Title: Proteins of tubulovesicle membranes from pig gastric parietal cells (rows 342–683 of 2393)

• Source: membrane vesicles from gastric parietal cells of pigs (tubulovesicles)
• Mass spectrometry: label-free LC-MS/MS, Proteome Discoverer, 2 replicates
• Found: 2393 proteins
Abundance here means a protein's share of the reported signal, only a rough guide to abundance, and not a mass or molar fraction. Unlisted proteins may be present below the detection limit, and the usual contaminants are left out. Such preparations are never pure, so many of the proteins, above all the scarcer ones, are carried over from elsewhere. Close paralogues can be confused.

Gene	Accession	Description	Share (ppm)
DDOST	A0A287AGM8	Dolichyl-diphosphooligosaccharide--protein glycosyltransferase 48 kDa subunit	78
DAAM1	A0A287A7V4	Disheveled-associated activator of morphogenesis 1	78
GFPT1	F1SPM6	Glutamine--fructose-6-phosphate aminotransferase [isomerizing] 1	78
PRKAR1A	A0A4X1SQ46	cAMP-dependent protein kinase type I-alpha regulatory subunit	78
HSPB1	A0A2C9F366	Heat shock protein beta-1	77
SPTBN1	A0A287BDN2	Spectrin beta chain	77
HRAS	A0A287B4D9	small monomeric GTPase	77
ITGA5	F1SR53	Integrin alpha-5	77
ACTN4	F1RI39	Actinin alpha 4	77
CHIA	I3LL32	Acidic mammalian chitinase	77
HADHA	Q29554	Trifunctional enzyme subunit alpha, mitochondrial	77
PDIA3	F6QA08	Protein disulfide-isomerase	76
GORASP2	A0A5G2QDE7	Golgi reassembly stacking protein 2	76
PCBP1	A0A8W4FAT6	Poly(rC) binding protein 1	76
P4HB	A0A5G2RDD7	Protein disulfide-isomerase	76
CRYZ	Q19QT8	Quinone oxidoreductase	76
PRKCA	F1RV14	Protein kinase C	76
IQGAP1	A0A8D1IV93	Ras GTPase-activating-like protein IQGAP1	76
TMSB4	Q95274	Thymosin beta-4	75
YWHAH	F2Z4Y1	Tyrosine 3-monooxygenase/tryptophan 5-monooxygenase activation protein eta	75
NSF	A0A5G2R0I8	Vesicle-fusing ATPase	74
PLP2	F1RW43	Proteolipid protein 2	74
ATP5PD	A0A4X1V4B4	ATP synthase peripheral stalk subunit d, mitochondrial	73
ITGB4	A0A5G2QY83	Integrin beta	73
TUBA4A	A0A5G2R655	Tubulin alpha 4a	73
GSTP1	M3V836	Glutathione S-transferase	73
LSR	F1RM78	Lipolysis stimulated lipoprotein receptor	72
ITGB6	Q1RPR6	Integrin beta-6	71
PRKACA	F1SD45	cAMP-dependent protein kinase catalytic subunit alpha	71
ERMP1	F1SMM0	Endoplasmic reticulum metallopeptidase 1	71
M6PR	A0A480WYK9	Cation-dependent mannose-6-phosphate receptor	71
CKAP4	F1SPP8	Cytoskeleton associated protein 4	71
SLC16A7	F1SKD6	Monocarboxylate transporter 2	71
LASP1	M3VJZ7	LIM and SH3 domain protein 1	71
SLC9A3	A0A287ABL7	Sodium/hydrogen exchanger	71
FARP1	A0A5G2QPS5	FERM, ARHGEF and pleckstrin domain-containing protein 1	70
MSN	A0A8W4FGG7	Moesin	70
ATP8B1	F1SM35	Phospholipid-transporting ATPase	70
ATP5MJ	A0A8W4FBF1	ATP synthase membrane subunit j	70
UQCRFS1	F1RNZ1	Ubiquinol-cytochrome c reductase, Rieske iron-sulfur polypeptide 1	70
AHSG	F1SFI7	Alpha-2-HS-glycoprotein	69
SCAMP4	F1SDH4	Secretory carrier-associated membrane protein	69
ATP5MK	A0A4X1TQQ5	ATP synthase membrane subunit k	69
FLNB	A0A8D0R017	Filamin B	69
DLG1	A0A287B7H2	Disks large homolog 1	68
SLC4A1	K7GR72	Anion exchange protein	68
TMEM19	A0A287A4W6	Ras-related protein Rab-21	68
PFKL	A0A480K104	ATP-dependent 6-phosphofructokinase	68
SDHB	I3LDC1	Succinate dehydrogenase [ubiquinone] iron-sulfur subunit, mitochondrial	67
RPN2	A0A8W4FCQ6	Dolichyl-diphosphooligosaccharide--protein glycosyltransferase subunit 2	67
TM9SF3	F1SBF9	Transmembrane 9 superfamily member	67
FHL1	A0A287AAL6	Four and a half LIM domains protein 1	67
RPS25	A0A4X1SLJ1	40S ribosomal protein S25	67
SLC25A13	A0A286ZKD4	Electrogenic aspartate/glutamate antiporter SLC25A13, mitochondrial	67
LDHA	A0A287B2H7	L-lactate dehydrogenase	66
CD36	Q3HUX1	Platelet glycoprotein 4	66
ACO2	A0A8W4FBS4	Aconitate hydratase, mitochondrial	66
NHERF1	B8XH67	Na(+)/H(+) exchange regulatory cofactor NHE-RF	65
NDRG1	A0A287BKE2	N-myc downstream regulated 1	65
CAV1	Q6RVA9	Caveolin-1	65
SLA-DRA1	Q85ZW4	MHC class II DR-alpha	65
MUC5AC	A0A8W4FM62	Mucin 5AC, oligomeric mucus/gel-forming	64
RHOB	Q06AT8	RHOB	64
LRRC57	F1SI25	Leucine-rich repeat-containing protein 57	64
TPM4	P67937	Tropomyosin alpha-4 chain	64
FLOT1	Q767L6	Flotillin-1	64
CARMIL1	A0A480IRX4	Capping protein regulator and myosin 1 linker 1	64
TMEM30A	A0A287A5T0	Cell cycle control protein	63
TMEM87A	A0A8D1ZF19	Transmembrane protein 87A	63
GPX4	P36968	Phospholipid hydroperoxide glutathione peroxidase	63
SDHA	Q0QF01	Succinate dehydrogenase [ubiquinone] flavoprotein subunit, mitochondrial	62
ST13	A0A8D1VQK7	ST13 Hsp70 interacting protein	62
LRBA	A0A287AAK0	Neurobeachin	62
NDUFB11	A0A287BMW6	NADH dehydrogenase [ubiquinone] 1 beta subcomplex subunit 11, mitochondrial	61
PRXL2A	A0A4X1SI63	Peroxiredoxin-like 2A	61
MYL6	A0A480I0Y2	Myosin light chain 6	61
RPS4X	A0A287B771	40S ribosomal protein S4	60
EHD1	F1RQR4	EH domain-containing protein 1	60
MIF	P80928	Macrophage migration inhibitory factor	59
MT-ATP8	Q35914	ATP synthase F(0) complex subunit 8	59
RPS2	A0A287ASU4	Small ribosomal subunit protein uS5	59
NDUFA13	A0A8D1NRT6	NADH dehydrogenase [ubiquinone] 1 alpha subcomplex subunit 13	59
GMDS	F1RX12	GDP-mannose 4,6 dehydratase	59
CPD	F1RN68	Carboxypeptidase D	58
NAPA	A0A5G2QNT7	NSF attachment protein alpha	58
TPM3	A0A4X1W2B1	Tropomyosin alpha-4 chain	58
FRK	F1RZK6	Tyrosine-protein kinase	57
SLC12A6	F1SCL6	Solute carrier family 12 member 6	57
CFAP58	F1S5N5	Cilia-and flagella-associated protein 58	57
USP46	A0A287B0Z4	Ubiquitin carboxyl-terminal hydrolase 46	57
ATP5F1C	A0A8X9AEI6	ATP synthase subunit gamma	57
PLXNB1	F1SLI0	Plexin-B1	57
GYS1	A0A4X1VYT0	Glycogen [starch] synthase	57
RTCB	F2Z5V0	RNA-splicing ligase RtcB homolog	57
SLC44A1	A0A8W4FLB7	Choline transporter-like protein	56
AP2M1	A0A286ZU22	AP-2 complex subunit mu	56
FLOT2	A0A480TGV2	Flotillin	56
RPL6	Q2YGT9	Large ribosomal subunit protein eL6	56
ATP1B3	A0A287B5A2	Sodium/potassium-transporting ATPase subunit beta	56
ERP44	B6CVD6	Endoplasmic reticulum resident protein 44	55
EPRS1	A0A286ZQW0	Bifunctional glutamate/proline--tRNA ligase	55
RAB13	F1RFW5	Ras-related protein Rab-13	55
ERGIC1	A0A8D0U9W6	Endoplasmic reticulum-Golgi intermediate compartment protein	55
SMG1	A0A5G2QX10	SMG1 nonsense mediated mRNA decay associated PI3K related kinase	54
NPTN	A0A8W4FIS6	Neuroplastin	54
RDX	A0A4X1TKC5	Radixin	54
RPL7A	A0A287BM53	60S ribosomal protein L7a	54
ENPP1	A0A287AT99	Ectonucleotide pyrophosphatase/phosphodiesterase family member 1	54
AGR2	A0A8W4FA10	Anterior gradient 2, protein disulphide isomerase family member	54
APLP2	A0A287A5V7	Amyloid beta precursor like protein 2	54
CS	P00889	Citrate synthase, mitochondrial	53
NDUFA8	F1SLR1	NADH dehydrogenase [ubiquinone] 1 alpha subcomplex subunit 8	53
STIP1	A0A8D1UVZ9	Stress-induced-phosphoprotein 1	53
BDH2	I3LHC8	Dehydrogenase/reductase SDR family member 6	53
UBA1	A0A5K1U589	Ubiquitin-like modifier-activating enzyme 1	53
SLC35B2	F1RQU1	Adenosine 3'-phospho 5'-phosphosulfate transporter 1	52
HNRNPK	A0A4X1UTE2	Heterogeneous nuclear ribonucleoprotein K	52
RAB32	F1S747	Ras-related protein Rab	52
NDUFB4	A0A4X1T6M0	NADH dehydrogenase [ubiquinone] 1 beta subcomplex subunit 4	51
NDUFB8	F1RWL7	NADH dehydrogenase [ubiquinone] 1 beta subcomplex subunit 8, mitochondrial	50
RHOF	Q06AT7	RHOF	50
NDUFB10	I3LDC3	NADH dehydrogenase [ubiquinone] 1 beta subcomplex subunit 10	50
C7H6orf132	A0A286ZRH1	Chromosome 7 C6orf132 homolog	50
PRKCD	A0A287BBY6	protein kinase C	50
SIGIRR	I3LD75	Single Ig and TIR domain containing	50
MGRN1	A0A287B3H7	E3 ubiquitin-protein ligase	50
RPL12	A0A4X1U700	Large ribosomal subunit protein uL11	50
RAB5A	Q06AU6	Ras-related protein Rab-5A	49
UQCRH	F1S3W0	Cytochrome b-c1 complex subunit 6	49
SELENBP1	A0A480MVX6	Methanethiol oxidase	49
HIP1R	F1REX8	Huntingtin-interacting protein 1-related protein	49
COX7A1	Q8SPJ9	Cytochrome c oxidase subunit 7A1, mitochondrial	49
SCRIB	A0A8W4FEW0	Protein scribble homolog	49
SLC2A4	F1RF44	Solute carrier family 2, facilitated glucose transporter member 4	49
LOC106510200	A0A5G2R4D9	Glutathione S-transferase	49
TSPAN15	A0A287BG45	Tetraspanin-15	48
CDH16	I3LSX8	Cadherin-16	48
SLA-DQB	Q8MGP9	HLA class II histocompatibility antigen, DQ beta 1 chain isoform 1	48
TLN1	A0A287BAK1	Talin 1	48
YWHAQ	A0A5G2QZA1	14-3-3 protein theta	48
SNAP29	F1RKY1	Synaptosomal-associated protein 29	47
TM4SF1	A0A8D0WVS8	Transmembrane 4 L six family member 1	47
COPB1	D2SW95	Coatomer subunit beta	47
OCLN	A0A287AL69	Occludin	47
EHD4	I3LDA5	EH domain containing 4	46
FKBP11	A0A4X1W7C3	peptidylprolyl isomerase	46
ENTPD1	F1SC45	Ectonucleoside triphosphate diphosphohydrolase 1	46
EGFR	A0A5G2QBP1	Receptor protein-tyrosine kinase	46
AP1G1	F1S3C7	AP-1 complex subunit gamma	46
RPL27	A1XQU5	Large ribosomal subunit protein eL27	46
SFXN3	A0A8D0VN38	Sidoreflexin	46
RPS11	F2Z4Y8	Small ribosomal subunit protein uS17	46
DNM2	A0A287B8X7	Dynamin-2	46
PRRT1B	A0A287ADX3	Proline rich transmembrane protein 1B	45
ARHGAP1	A0A287AZG0	Rho GTPase activating protein 1	45
PLVAP	A0A287AU22	Plasmalemma vesicle associated protein	45
RPS27	A0A4X1W2B6	40S ribosomal protein S27	45
RPLP0	Q29214	Large ribosomal subunit protein uL10	45
GOLM2	I3LHM7	Protein GOLM2	45
GDA	A0A480QHA4	Guanine deaminase	45
RAN	A0A5G2QZY6	GTP-binding nuclear protein Ran	44
NARS1	F1S1X3	Asparagine--tRNA ligase, cytoplasmic	44
B2M	A0A5S6I1G3	Beta-2-microglobulin	44
TMED9	F1S3E0	Transmembrane emp24 domain-containing protein 9	44
PYGB	A0A5G2QWP3	Alpha-1,4 glucan phosphorylase	44
HNRNPA2B1	A0A287AW32	Heterogeneous nuclear ribonucleoproteins A2/B1	44
PGM1	F1S814	Phosphoglucomutase-1	44
CAND1	F2Z5R6	Cullin associated and neddylation dissociated 1	44
A1BG	A0A286ZUY9	Alpha-1-B glycoprotein	43
LOC100513601	A0A8W4FKP8	Ig-like domain-containing protein	43
A0A075B7I9	A0A075B7I9	Ig-like domain-containing protein	43
RPL7	A0A8W4FHN2	Large ribosomal subunit protein uL30	43
CD44	F1SGT4	CD44 antigen	43
NDUFC2	A0A480JRW3	NADH dehydrogenase [ubiquinone] 1 subunit C2	43
ADH5	A0A287AZV4	S-(hydroxymethyl)glutathione dehydrogenase	43
AKR1A1	A0A5S6GLX4	Aldo-keto reductase family 1 member A1	43
ATP6V0D1	A0A5G2QDQ1	V-type proton ATPase subunit	43
CHCHD3	A0A286ZUS4	Coiled-coil-helix-coiled-coil-helix domain containing 3	43
APMAP	A0A287A6K7	Adipocyte plasma membrane-associated protein	43
RPL14	A0A4X1TRI7	Large ribosomal subunit protein eL14	43
PSME1	A0A480F3K2	Proteasome activator complex subunit 1	42
CCT4	A0A4X1WBL9	T-complex protein 1 subunit delta	42
ARHGDIA	E7EI20	Rho GDP-dissociation inhibitor 1	42
PTPRC	F1S5F1	Receptor-type tyrosine-protein phosphatase C	42
MGST3	Q2EN77	Glutathione S-transferase 3, mitochondrial	42
COPG1	F1SPF9	Coatomer subunit gamma	42
CDCP1	A0A5G2QYP7	CUB domain containing protein 1	42
RER1	A0A287ASF7	Protein RER1	42
RPS19	F1RGG1	Small ribosomal subunit protein eS19	42
SLC1A5	F1RM08	Amino acid transporter	42
DLST	Q9N0F1	Dihydrolipoyllysine-residue succinyltransferase component of 2-oxoglutarate dehydrogenase complex, mitochondrial	42
CALR	P28491	Calreticulin	41
AP2A2	F1RZ02	AP-2 complex subunit alpha	41
C3	A0A8W4FDT9	Complement C3	41
EEF1G	F1RPW9	Elongation factor 1-gamma	41
C1GALT1	A0A5G2R1K9	Glycoprotein-N-acetylgalactosamine 3-beta-galactosyltransferase 1	41
HPX	P50828	Hemopexin	41
IARS1	I3LAT6	Isoleucine--tRNA ligase, cytoplasmic	41
YKT6	A0A8W4FJM1	Synaptobrevin homolog YKT6	41
ATP5MF	A0A4X1U8F0	ATP synthase F(0) complex subunit f, mitochondrial	41
LGALS1	A0A5G2Q797	Galectin	41
ABCC3	A0A5G2R2F8	Multidrug resistance-associated protein 1	41
PRDX6	Q9TSX9	Peroxiredoxin-6	41
CD163	A0A287B9P2	Scavenger receptor cysteine-rich type 1 protein M130	40
RAB11B	F2Z5J9	small monomeric GTPase	40
MYADM	A0A5G2QYN7	Myeloid associated differentiation marker	40
SLC16A1	A0A4X1T6L4	Monocarboxylate transporter 1	40
EHD2	I3LD72	EH domain containing 2	40
GCA	A0A4X1VHX8	Grancalcin	40
G6PD	A0A8W4FKB1	Glucose-6-phosphate 1-dehydrogenase	39
RAP1GAP	A0A287B405	RAP1 GTPase activating protein	39
PDIA4	F1SAD9	Protein disulfide-isomerase	39
CAPZB	A0A287AXJ3	F-actin-capping protein subunit beta	39
TTLL3	A0A5G2QAE1	Actin-related protein 2/3 complex subunit 4	39
CD151	K7GNP3	Tetraspanin	39
CLIC1	A0A4X1VDN4	Chloride intracellular channel protein	39
COBLL1	A0A287A580	Cordon-bleu WH2 repeat protein like 1	39
EPHX1	P79381	Epoxide hydrolase 1	39
SYTL1	A0A5G2QEC8	Synaptotagmin-like protein 1	39
PTPRF	A0A287A7L8	Receptor-type tyrosine-protein phosphatase F	39
PACSIN3	A0A287ATC5	Protein kinase C and casein kinase substrate in neurons 3	38
LOC100622246	A0A287BL83	Carbonyl reductase (NADPH)	38
PGRMC1	Q95250	Membrane-associated progesterone receptor component 1	38
IGSF3	A0A5G2QNU9	Immunoglobulin superfamily member 3	38
ARPC3	B5APU8	Actin-related protein 2/3 complex subunit 3	38
CAPN5	F1SUK6	Calpain-5	38
ATAD1	A0A4X1V6Z6	Outer mitochondrial transmembrane helix translocase	38
RAB4A	A0A5G2RMC7	RAB4A, member RAS onco family	38
NIBAN2	A0A287BEJ3	Niban apoptosis regulator 2	38
CD59	O62680	CD59 glycoprotein	38
RPL10	A0A4X1T6D6	Ribosomal protein L10	37
GSTO1	Q9N1F5	Glutathione S-transferase omega-1	37
FAM3D	A0A5G2R7E3	Actin-associated protein FAM107A	37
SCAMP5	A0A8W4FCB9	Secretory carrier-associated membrane protein	37
CAMK2D	Q95266	Calcium/calmodulin-dependent protein kinase type II subunit delta	37
IGF1R	F1CK17	Tyrosine-protein kinase receptor	37
INSR	F1SCL0	Tyrosine-protein kinase receptor	37
CORO1B	A0A287B9Z2	Coronin	36
RRAGD	A0A286ZKD7	Ras-related GTP-binding protein	36
PPP2R1A	P54612	Serine/threonine-protein phosphatase 2A 65 kDa regulatory subunit A alpha isoform	36
IGF2R	F1SB67	Cation-independent mannose-6-phosphate receptor	36
PLLP	A0A4X1SDQ5	Plasmolipin	36
RPL4	A0A8D1S998	Large ribosomal subunit protein uL4	36
CMPK1	Q29561	UMP-CMP kinase	36
ALDH3A2	A0A287BBJ7	Aldehyde dehydrogenase family 3 member A2	36
DAG1	A0A287BBR1	Dystroglycan 1	36
HSPA1L	A5A8V7	Heat shock 70 kDa protein 1-like	36
COX7A2L	A0A4X1SQS6	Cytochrome c oxidase subunit 7A2-like, mitochondrial	36
SFXN1	A5A761	Sideroflexin-1	36
ARMC10	F1SB68	Armadillo repeat containing 10	36
MAP4	A0A286ZXD9	Microtubule-associated protein	36
COPB2	A0A286ZPT0	Coatomer subunit beta'	36
LAMP2	A0A8W4FBV2	Lysosome-associated membrane glycoprotein 2	35
LRRC59	I3L995	Leucine-rich repeat-containing protein 59	35
BST1	A0A8W4FQ80	ADP-ribosyl cyclase/cyclic ADP-ribose hydrolase	35
PPP3CA	Q95MZ3	Serine/threonine-protein phosphatase	35
VPS35	A0A5G2R4Q7	Vacuolar protein sorting-associated protein 35	35
RPS9	A0A4X1VNN9	Small ribosomal subunit protein uS4	35
ARF4	A0A5G2QBJ0	ADP ribosylation factor 4	35
RPS14	A0A287BHE7	Small ribosomal subunit protein uS11	35
RTN4	Q6IM70	Reticulon	35
SEC23B	F1SBH2	Protein transport protein SEC23	35
SND1	A0A4X1W1R6	Staphylococcal nuclease domain-containing protein	35
DYNLL2	A0A5G2R8I6	Dynein light chain	35
ACLY	A0A8D0NPF0	ATP-citrate synthase	35
NDUFB3	A0A4X1VBN1	NADH dehydrogenase [ubiquinone] 1 beta subcomplex subunit 3	35
RPL18A	A0A287APR1	Large ribosomal subunit protein eL20	35
CCT8	A0ABB5UQR5	T-complex protein 1 subunit theta	35
ANK3	A0A287BG84	Ankyrin 3	34
AKR1C8	Q2TJA5	Aldo-keto reductase	34
HMGB1	A0A8W4F6P8	High mobility group protein B1	34
CPT1B	Q8HY46	Carnitine O-palmitoyltransferase 1, muscle isoform	34
ARL8A	A0A287A2L0	ADP ribosylation factor like GTPase 8A	34
RPL22	P67985	Large ribosomal subunit protein eL22	34
CSRP1	A0A287APN0	Cysteine and glycine-rich protein 1	33
RPL10A	F1RYZ5	Ribosomal protein	33
LAP3	A0A5G2QAG3	Cytosol aminopeptidase	33
P12067	P12067	Lysozyme C-1	33
ATP2B4	A0A287APC7	Calcium-transporting ATPase	33
AP1M2	I3LE99	AP-1 complex subunit mu-2	33
TFG	I3LNI2	Trafficking from ER to golgi regulator	33
LMTK2	F1RFL2	Serine/threonine-protein kinase LMTK2	33
SARS1	A0A287BJI6	Serine--tRNA ligase, cytoplasmic	33
DDAH2	A0A287A5S7	DDAH family member 2, ADMA-independent	33
RPS8	F2Z5F5	40S ribosomal protein S8	33
SAMM50	A0A5G2R4T0	Sorting and assembly machinery component 50 homolog	33
ATP12A	I3LN55	Sodium/potassium-transporting ATPase subunit alpha	33
RAB3B	A0A5G2QYV9	small monomeric GTPase	33
MFSD6	A1DWM3	Major facilitator superfamily domain-containing protein 6	33
TMEM184A	F1RIV1	Transmembrane protein 184A	32
LAMTOR1	A0A5G2RET7	Ragulator complex protein LAMTOR1	32
RTN3	A0A8W4FJV6	Reticulon	32
ITGA3	F1RT62	Integrin alpha-3	32
YARS1	I3L804	Tyrosine--tRNA ligase	32
EPB41L1	A0A287ARK5	Protein 4.1	32
MYH11	A0A287BB68	Myosin-11	32
SCCPDH	F1S8P1	Saccharopine dehydrogenase-like oxidoreductase	32
CHEK1	A0A287BJH4	Dolichyl-diphosphooligosaccharide--protein glycosyltransferase subunit STT3A	32
ABCC1	A0A287ABK7	Multidrug resistance-associated protein 1	32
LNPEP	A0A5G2QMA3	Leucyl-cystinyl aminopeptidase	32
PTPRA	A0A287AV68	Receptor-type tyrosine-protein phosphatase alpha	32
NCKAP1	A0A287AJY4	Nck-associated protein 1	31
AGPAT5	B8XTR3	1-acylglycerol-3-phosphate O-acyltransferase 5	31
ITGB2	A0A287AK86	Integrin beta	31
NDUFB5	F1SGC6	NADH dehydrogenase [ubiquinone] 1 beta subcomplex subunit 5, mitochondrial	31
AHCY	A0A287B4J2	Adenosylhomocysteinase	31
ARPC2	F1SS01	Arp2/3 complex 34 kDa subunit	31
HADHB	F1SDN2	Trifunctional enzyme subunit beta, mitochondrial	31
RNF128	F1RXM2	Ring finger protein 128	31
RPS26	A0A8W4FIS8	40S ribosomal protein S26	31
AP1M1	A0A287A8E1	AP-1 complex subunit mu-1	30
FAM3B	A0A287BQE5	FAM3 metabolism regulating signaling molecule B	30
JCHAIN	A0A8D1B184	Joining chain of multimeric IgA and IgM	30
RARS1	F1RR89	Arginine--tRNA ligase, cytoplasmic	30
SCFD1	A0A5G2Q9I5	Sec1 family domain-containing protein 1	30
NDUFA9	A0A287AE88	NADH dehydrogenase [ubiquinone] 1 alpha subcomplex subunit 9, mitochondrial	30
TESC	F1RKE8	Calcineurin B homologous protein 3	30
EIF5A	A0A287B356	Translation initiation factor 5A C-terminal domain-containing protein	30
PTBP1	A0A5G2QVL1	Polypyrimidine tract-binding protein 1	30
CMTM4	A0A286ZIP7	CKLF like MARVEL transmembrane domain containing 4	30
ARCN1	A0A287AL76	Coatomer subunit delta	30
DARS1	A0A4X1SYV7	Aspartate--tRNA ligase, cytoplasmic	30
SLC4A4	A0A286ZTC7	Anion exchange protein	30
LETM1	A0A8W4FB79	Mitochondrial proton/calcium exchanger protein	30
AK2	A0A8D0QIL0	Adenylate kinase 2, mitochondrial	29
EIF4A1	A0A5G2QMP7	RNA helicase	29
UBL3	A0A287B7A4	Ubiquitin-like protein	29
GARS1	A0A8W4F705	Glycine--tRNA ligase	29
SORL1	A0A287BQA7	Sortilin-related receptor	29
GPR155	A0A286ZP66	G protein-coupled receptor 155	29
ATP9A	K7GQ24	Phospholipid-transporting ATPase	29
CCT7	A0A4X1W928	T-complex protein 1 subunit eta	29
DSG2	A0A287ATF2	Desmoglein 2	29
TSPAN13	F1SEI8	Tetraspanin-13	29
RPS20	A0A4X1SWA8	Small ribosomal subunit protein uS10	29
PLS3	A0A5K1TXL1	Plastin-3	29
NDUFB9	K7GSE5	NADH dehydrogenase [ubiquinone] 1 beta subcomplex subunit 9	28
HNRNPU	A0A286ZP67	Heterogeneous nuclear ribonucleoprotein U	28
SEC24C	A0A286ZQ28	SEC24 homolog C, COPII coat complex component	28
SERINC3	K9IWC1	Serine incorporator 3	28
SPTAN1	F1RR78	Spectrin alpha, non-erythrocytic 1	28
NPEPPS	F1RWJ6	Aminopeptidase	28